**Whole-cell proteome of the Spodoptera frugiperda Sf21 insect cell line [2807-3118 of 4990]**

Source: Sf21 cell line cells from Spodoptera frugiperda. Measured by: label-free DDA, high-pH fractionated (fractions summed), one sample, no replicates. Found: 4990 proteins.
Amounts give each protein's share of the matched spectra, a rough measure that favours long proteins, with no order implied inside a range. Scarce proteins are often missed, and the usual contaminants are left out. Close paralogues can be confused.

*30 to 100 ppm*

| Gene | Protein name |
| --- | --- |
| A0A2H1VX77 | Protein alan shepard |
| A0A5Q0TYV8 | UDP-glucuronosyltransferase |
| A0A5Q0TYY0 | Microsomal glutathione S-transferase 1 |
| coq3 | Ubiquinone biosynthesis O-methyltransferase, mitochondrial |
| LOC118261807 | Cold shock domain-containing protein E1 isoform X1 |
| LOC118261865 | Ceramide phosphoethanolamine synthase isoform X1 |
| LOC118261871 | Aspartate--tRNA ligase, mitochondrial |
| LOC118261947 | Tubulin alpha chain |
| LOC118262292 | Bromodomain-containing protein 3 isoform X1 |
| LOC118262355 | Microsomal glutathione S-transferase 1 |
| LOC118262386 | Aquaporin AQPAe.a |
| LOC118262442 | Ubiquitin-like protein 5 |
| LOC118262497 | Protein HBS1 |
| LOC118262633 | Transcription initiation factor TFIID subunit 6 |
| LOC118262696 | SFRICE_003530 |
| LOC118262813 | Alpha/beta-tubulin-N-acetyltransferase 9 |
| LOC118262880 | Uncharacterized protein LOC118262880 isoform X1 |
| LOC118263004 | Integrator complex subunit 14 |
| LOC118263118 | Nonsense-mediated mRNA decay factor SMG7 isoform X1 |
| LOC118263130 | Dynamin |
| LOC118263317 | ethanolamine kinase |
| LOC118263445 | Histone PARylation factor 1 |
| LOC118263534 | Splicing factor YJU2 |
| LOC118263571 | Proton-coupled zinc antiporter SLC30A9, mitochondrial |
| LOC118263604 | alpha-1,2-Mannosidase |
| LOC118263717 | Carboxypeptidase Q |
| LOC118263809 | Selenoprotein F |
| LOC118263816 | Signal recognition particle 9 kDa protein |
| LOC118263913 | SFRICE_005006 |
| LOC118263971 | Golgi to ER traffic protein 4 homolog |
| LOC118264047 | Uncharacterized protein LOC118264047 |
| LOC118264110 | nuclear distribution protein nudE-like 1 |
| LOC118264130 | Ubiquitin carboxyl-terminal hydrolase |
| LOC118264158 | Transmembrane protein 186 |
| LOC118264236 | Uncharacterized protein LOC118264236 |
| LOC118264294 | Uncharacterized protein LOC118264294 |
| LOC118264424 | Protein Gawky isoform X1 |
| LOC118264500 | EKC/KEOPS complex subunit Tprkb |
| LOC118264527 | Translation factor GUF1 homolog, mitochondrial |
| LOC118264650 | Lethal(2) giant larvae protein isoform X1 |
| LOC118264652 | Zinc-type alcohol dehydrogenase-like protein SE_1777 |
| LOC118264708 | DNA-directed RNA polymerase I subunit RPA43 |
| LOC118265061 | SFRICE_004580 |
| LOC118265268 | RNA helicase |
| LOC118265339 | Protein-L-isoaspartate O-methyltransferase |
| LOC118265497 | Endoplasmic reticulum lectin 1 |
| LOC118265624 | RNA polymerase II transcriptional coactivator |
| LOC118265627 | poly(ADP-ribose) glycohydrolase |
| LOC118265918 | non-specific protein-tyrosine kinase |
| LOC118265955 | STAGA complex 65 subunit gamma-like |
| LOC118265989 | Protein FAM91A1 isoform X1 |
| LOC118266017 | NADH dehydrogenase [ubiquinone] iron-sulfur protein 5 isoform X1 |
| LOC118266081 | zinc finger protein 608 |
| LOC118266125 | Augmin complex subunit dgt3 |
| LOC118266144 | Uncharacterized protein LOC118266144 |
| LOC118266341 | GPI-anchor transamidase |
| LOC118266397 | Tetratricopeptide repeat protein 19 homolog, mitochondrial |
| LOC118266430 | DET1- and DDB1-associated protein 1 |
| LOC118266662 | Protein melted isoform X1 |
| LOC118266694 | NADH dehydrogenase [ubiquinone] 1 beta subcomplex subunit 11, mitochondrial |
| LOC118266760 | Ero1-like protein isoform X1 |
| LOC118266806 | HECT-type E3 ubiquitin transferase |
| LOC118266848 | Uncharacterized protein LOC118266848 |
| LOC118266853 | TBC1 domain family member 13 |
| LOC118266864 | GTP-binding protein 1 |
| LOC118266901 | Large ribosomal subunit protein uL16m |
| LOC118267003 | Guanylate cyclase |
| LOC118267012 | RING-type E3 ubiquitin-protein ligase PPIL2 |
| LOC118267015 | Regulator of telomere elongation helicase 1 homolog |
| LOC118267085 | rRNA methyltransferase 3, mitochondrial |
| LOC118267119 | tRNA (uracil-O(2)-)-methyltransferase |
| LOC118267196 | phosphatidylinositol 3-kinase |
| LOC118267408 | Uncharacterized protein LOC118267408 isoform X1 |
| LOC118267469 | rho GTPase-activating protein 4 |
| LOC118267732 | Ecdysteroid-regulated 16 kDa protein |
| LOC118267745 | Ammonium transporter Rh type B |
| LOC118268123 | Cytoplasmic dynein 1 intermediate chain isoform X1 |
| LOC118268206 | 3-oxoacyl-[acyl-carrier-protein] reductase FabG-like |
| LOC118268227 | STAM-binding protein-like A |
| LOC118268407 | RWD domain-containing protein 1 |
| LOC118268593 | Origin recognition complex subunit 2 |
| LOC118268619 | Inositol polyphosphate 1-phosphatase |
| LOC118268827 | Formin-like protein isoform X1 |
| LOC118268828 | Phosphopantothenoylcysteine decarboxylase |
| LOC118268870 | SFRICE_001867 |
| LOC118268935 | General transcription factor IIH subunit |
| LOC118269030 | WD repeat-containing protein 47 isoform X1 |
| LOC118269077 | Probable serine hydrolase |
| LOC118269104 | Kinase suppressor of Ras 2 isoform X1 |
| LOC118269105 | Probable cytochrome P450 49a1 |
| LOC118269177 | G-protein coupled receptor Mth2 isoform X1 |
| LOC118269186 | Putative tRNA (cytidine(32)/guanosine(34)-2'-O)-methyltransferase |
| LOC118269216 | Pyridoxal kinase |
| LOC118269236 | Uncharacterized protein LOC118269236 isoform X1 |
| LOC118269270 | Geminin |
| LOC118269318 | SFRICE_013846 |
| LOC118269477 | Protein kinase C |
| LOC118269642 | SFRICE_015948 |
| LOC118269726 | SFRICE_008020 |
| LOC118269783 | WD repeat-containing protein 44 |
| LOC118269938 | Uncharacterized protein LOC118269938 isoform X1 |
| LOC118270023 | Uncharacterized protein LOC118270023 |
| LOC118270113 | cyclin-dependent kinase |
| LOC118270204 | Glycerol-3-phosphate acyltransferase 1, mitochondrial isoform X1 |
| LOC118270261 | E3 ubiquitin-protein ligase MARCHF5 |
| LOC118270266 | Phosphatidylinositide phosphatase SAC2 isoform X1 |
| LOC118270395 | THO complex subunit 3 |
| LOC118270554 | Methionine--tRNA ligase, mitochondrial |
| LOC118270571 | SFRICE_004303 |
| LOC118270583 | Uncharacterized protein LOC118270583 |
| LOC118270931 | Krueppel homolog 2 isoform X1 |
| LOC118270952 | Zinc finger CCCH domain-containing protein 11B isoform X1 |
| LOC118270956 | RNA polymerase II-associated factor 1 homolog |
| LOC118271107 | Vacuolar protein sorting-associated protein 26C |
| LOC118271173 | BLOC-2 complex member HPS5 homolog |
| LOC118271698 | 1,4-alpha-glucan branching enzyme |
| LOC118271758 | Fatty-acid amide hydrolase 2-A-like isoform X1 |
| LOC118271779 | Zinc finger protein 184-like isoform X1 |
| LOC118271898 | Inhibitor of growth protein |
| LOC118271899 | SFRICE_009532 |
| LOC118271900 | LOW QUALITY PROTEIN: uncharacterized protein LOC118271900 |
| LOC118271916 | F-actin-capping protein subunit beta |
| LOC118272040 | Uncharacterized protein LOC118272040 |
| LOC118272232 | glutathione transferase |
| LOC118272325 | Leukocyte receptor cluster member 8 homolog isoform X1 |
| LOC118272437 | TATA element modulatory factor |
| LOC118272440 | RNA helicase |
| LOC118272514 | Transmembrane protein 223 |
| LOC118272586 | Phosphotriesterase-related protein |
| LOC118272778 | Regulator of MON1-CCZ1 complex isoform X1 |
| LOC118272805 | SNF-related serine/threonine-protein kinase |
| LOC118272842 | Multifunctional methyltransferase subunit TRM112-like protein |
| LOC118272908 | Cytochrome c oxidase assembly protein COX11, mitochondrial |
| LOC118272916 | very-long-chain enoyl-CoA reductase |
| LOC118272987 | Protein transport protein Sec61 subunit beta |
| LOC118273217 | PITH domain-containing protein CG6153 |
| LOC118273231 | Large ribosomal subunit protein uL29 |
| LOC118273384 | M-phase phosphoprotein 6 |
| LOC118273399 | 2',5'-phosphodiesterase 12 |
| LOC118273453 | cysteine desulfurase |
| LOC118273656 | Probable RNA polymerase II nuclear localization protein SLC7A6OS |
| LOC118273750 | dipeptidase E |
| LOC118273830 | DNA-directed RNA polymerase III subunit |
| LOC118273976 | Elongator complex protein 1 |
| LOC118273987 | Probable ribosome biogenesis protein RLP24 |
| LOC118274029 | beta-glucosidase |
| LOC118274047 | Uncharacterized protein LOC118274047 |
| LOC118274048 | Ubiquitin-like protein 7 isoform X1 |
| LOC118274064 | RNA-binding protein MEX3B |
| LOC118274118 | Very-long-chain (3R)-3-hydroxyacyl-CoA dehydratase |
| LOC118274237 | Arginine-glutamic acid dipeptide repeats protein |
| LOC118274238 | Uncharacterized protein LOC118274238 isoform X1 |
| LOC118274250 | hydroxymethylglutaryl-CoA lyase |
| LOC118274275 | small monomeric GTPase |
| LOC118274544 | 10-formyltetrahydrofolate dehydrogenase |
| LOC118274585 | Unconventional myosin-XVIIIa isoform X1 |
| LOC118274619 | Protein lethal(2)k10201 |
| LOC118274681 | Exocyst complex component 8 |
| LOC118274749 | SH2B adapter protein 1 |
| LOC118275174 | Trafficking protein particle complex subunit |
| LOC118275221 | Coronin |
| LOC118275292 | Dynein axonemal assembly factor 10 |
| LOC118275407 | Mitochondrial GTPase 1 |
| LOC118275410 | Exosome complex component RRP46 |
| LOC118275449 | SFRICE_030782 |
| LOC118275488 | SFRICE_001955 |
| LOC118275607 | Small ribosomal subunit protein uS5m |
| LOC118275754 | AT-rich interactive domain-containing protein 4A-like isoform X1 |
| LOC118275767 | Dihydroxyacetone phosphate acyltransferase isoform X1 |
| LOC118275897 | Zinc finger protein 260 |
| LOC118276005 | Alpha-tubulin N-acetyltransferase |
| LOC118276052 | Docking protein 1 |
| LOC118276115 | 3-oxoacyl-[acyl-carrier-protein] reductase FabG |
| LOC118276255 | Trafficking protein particle complex subunit 5 |
| LOC118276302 | NADH dehydrogenase [ubiquinone] 1 beta subcomplex subunit 4 |
| LOC118276426 | Cyclin-dependent kinase 8 |
| LOC118276547 | Uncharacterized protein LOC118276547 isoform X1 |
| LOC118276761 | RNA polymerase-associated protein Rtf1 |
| LOC118276786 | m7GpppX diphosphatase |
| LOC118276892 | deoxyhypusine synthase |
| LOC118276939 | UPF0488 protein CG14286 |
| LOC118277087 | SFRICE_016790 |
| LOC118277211 | Probable enoyl-CoA hydratase |
| LOC118277363 | Uncharacterized protein LOC118277363 isoform X1 |
| LOC118277380 | G patch domain-containing protein 1 homolog isoform X1 |
| LOC118277489 | RNA-binding protein pno1 |
| LOC118277527 | Protein DENND6A |
| LOC118277562 | Origin recognition complex subunit 5 |
| LOC118277578 | 26S proteasome non-ATPase regulatory subunit 9 |
| LOC118277635 | Protein LTV1 homolog |
| LOC118277868 | Mitochondrial import inner membrane translocase subunit Tim16 |
| LOC118277871 | Syntaxin-7 |
| LOC118277928 | Large ribosomal subunit protein bL19m |
| LOC118278060 | Chromatin-remodeling ATPase INO80 |
| LOC118278144 | Deoxynucleoside kinase |
| LOC118278282 | non-specific serine/threonine protein kinase |
| LOC118278497 | Uncharacterized protein LOC118278497 |
| LOC118278554 | Poly [ADP-ribose] polymerase |
| LOC118278556 | Large ribosomal subunit protein mL53 |
| LOC118278589 | Syndetin isoform X1 |
| LOC118278627 | ATP synthase F(0) complex subunit e, mitochondrial |
| LOC118278847 | Methyltransferase-like protein 17, mitochondrial |
| LOC118278863 | DnaJ homolog subfamily B member 12 isoform X1 |
| LOC118278970 | Uncharacterized protein LOC118278970 isoform X2 |
| LOC118279172 | SFRICE_012409 |
| LOC118279242 | Myb protein isoform X1 |
| LOC118279259 | ATP synthase subunit gamma |
| LOC118279365 | Pre-mRNA-splicing factor 38 |
| LOC118279654 | Probable inactive tRNA-specific adenosine deaminase-like protein 3 |
| LOC118279730 | Uncharacterized protein LOC118279730 |
| LOC118279779 | carnosine N-methyltransferase |
| LOC118279859 | Uncharacterized protein LOC118279859 isoform X2 |
| LOC118279868 | Protein ERGIC-53 |
| LOC118279904 | Protein RCC2 homolog |
| LOC118279929 | Endoplasmic reticulum junction formation protein lunapark |
| LOC118280033 | NAD(+) kinase |
| LOC118280060 | AP-3 complex subunit sigma-1 isoform X1 |
| LOC118280075 | Mediator of RNA polymerase II transcription subunit 16 |
| LOC118280223 | Neurofibromin isoform X1 |
| LOC118280276 | Uncharacterized protein DDB_G0283357 isoform X1 |
| LOC118280462 | Enhancer of rudimentary homolog |
| LOC118280579 | dual-specificity kinase |
| LOC118280618 | Elongation of very long chain fatty acids protein |
| LOC118280698 | Ubiquitin-conjugating enzyme E2 H |
| LOC118280950 | Uncharacterized protein LOC118280950 |
| LOC118280955 | Extracellular superoxide dismutase |
| LOC118281159 | Zinc finger protein ZPR1 |
| LOC118281573 | E3 ubiquitin-protein ligase |
| LOC118281701 | Dynein light chain Tctex-type |
| LOC118281744 | Glycerol-3-phosphate phosphatase |
| LOC118281792 | Target of rapamycin complex subunit lst8 |
| LOC118281793 | High mobility group protein D |
| LOC118281797 | Cold shock domain-containing protein CG9705 |
| LOC118281831 | COX assembly mitochondrial protein |
| LOC118282121 | Non-lysosomal glucosylceramidase |
| LOC118282398 | Transmembrane protein 115-like |
| LOC118282456 | Importin-13 isoform X1 |
| LOC118282471 | Protein bric-a-brac 1 isoform X1 |
| LOC126910639 | Uncharacterized protein LOC126910639 isoform X1 |
| LOC126910716 | U5 small nuclear ribonucleoprotein 40 kDa protein |
| LOC126910724 | E3 ubiquitin-protein ligase RMND5A isoform X1 |
| LOC126910741 | fumarate hydratase |
| LOC126910781 | SFRICE_002549 |
| LOC126910848 | Protein VAC14 homolog |
| LOC126910906 | Uroporphyrinogen-III synthase |
| LOC126911256 | Methylcrotonoyl-CoA carboxylase subunit alpha, mitochondrial |
| LOC126911280 | Myb-like protein A |
| LOC126911835 | Myosin-2 essential light chain |
| LOC126912177 | MICAL-like protein 1 isoform X1 |
| LOC126912884 | Organic cation transporter protein-like isoform X1 |
| SFRICE005201.2 | SFRICE005201.2 |
| SFRICE041867.2 | Carboxylic ester hydrolase |
| SFRICE_000085 | SFRICE_000085 |
| SFRICE_000098 | SFRICE_000098 |
| SFRICE_000139 | Activator of basal transcription 1 |
| SFRICE_000398 | 4'-phosphopantetheine phosphatase |
| SFRICE_000457 | SFRICE_000457 |
| SFRICE_000544 | SFRICE_000544 |
| SFRICE_000624 | Abasic site processing protein HMCES |
| SFRICE_001351 | Glucose-6-phosphate isomerase |
| SFRICE_001360 | CRK SH3-binding GNRP |
| SFRICE_001476 | SFRICE_001476 |
| SFRICE_001974 | SFRICE_001974 |
| SFRICE_002008 | Coactosin-like protein |
| SFRICE_002184 | 15-cis-phytoene synthase |
| SFRICE_002329 | Mitochondrial assembly of ribosomal large subunit protein 1 |
| SFRICE_002403 | Lysophospholipid acyltransferase 5 |
| SFRICE_002424 | Cytoplasmic tRNA 2-thiolation protein 2 |
| SFRICE_002713 | carbonyl reductase (NADPH) |
| SFRICE_002719 | Regulatory protein zeste |
| SFRICE_002965 | SFRICE_002965 |
| SFRICE_003125 | SFRICE_003125 |
| SFRICE_003470 | SFRICE_003470 |
| SFRICE_003774 | Spliceosome-associated protein CWC27 homolog |
| SFRICE_003931 | Putative hydroxypyruvate isomerase |
| SFRICE_003965 | SFRICE_003965 |
| SFRICE_004021 | ubiquitinyl hydrolase 1 |
| SFRICE_004418 | PRA1 family protein |
| SFRICE_005107 | ER membrane protein complex subunit 10 |
| SFRICE_005226 | SFRICE_005226 |
| SFRICE_005365 | Nitric oxide synthase-interacting protein homolog |
| SFRICE_005373 | GPI ethanolamine phosphate transferase 1 |
| SFRICE_005375 | SFRICE_005375 |
| SFRICE_006299 | Carboxypeptidase |
| SFRICE_006306 | SFRICE_006306 |
| SFRICE_007313 | CDP-diacylglycerol--glycerol-3-phosphate 3-phosphatidyltransferase |
| SFRICE_008770 | SFRICE_008770 |
| SFRICE_008853 | SFRICE_008853 |
| SFRICE_008871 | Glutathione peroxidase |
| SFRICE_009136 | SFRICE_009136 |
| SFRICE_009283 | Fidgetin-like protein 1 |
| SFRICE_009649 | Malate dehydrogenase |
| SFRICE_010387 | SFRICE_010387 |
| SFRICE_010904 | HEAT repeat-containing protein 6 |
| SFRICE_010916 | SFRICE_010916 |
| SFRICE_012546 | SFRICE_012546 |
| SFRICE_014484 | SFRICE_014484 |
| SFRICE_014942 | NTF2-related export protein |
| SFRICE_015684 | SFRICE_015684 |
| SFRICE_015795 | SFRICE_015795 |
| SFRICE_017833 | SFRICE_017833 |
| SFRICE_020161 | SFRICE_020161 |
| SFRICE_020471 | SFRICE_020471 |
| SFRICE_021401 | SFRICE_021401 |
| SFRICE_023109 | proline--tRNA ligase |
| SFRICE_023129 | SFRICE_023129 |
| SFRICE_028528 | SFRICE_028528 |
| SFRICE_029165 | SFRICE_029165 |
| SFRICE_035140 | DNA-directed RNA polymerases I, II, and III subunit RPABC5 |
| SFRICE_035274 | SFRICE_035274 |
| TPS | Trehalose-6-phosphate synthase |
| Vps20 | Charged multivesicular body protein 6 |